== NCU06410 (GTP-binding protein YPT52) in Neurospora crassa ==

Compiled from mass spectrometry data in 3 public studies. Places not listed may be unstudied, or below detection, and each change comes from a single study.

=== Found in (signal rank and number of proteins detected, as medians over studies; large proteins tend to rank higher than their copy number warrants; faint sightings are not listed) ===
* mycelium: no. 1300 of 3600 (1 study)
* cultured cells: no. 1300 of 3200 (2 studies, 700 to 1900)
* conidia: no. 1400 of 3600 (1 study)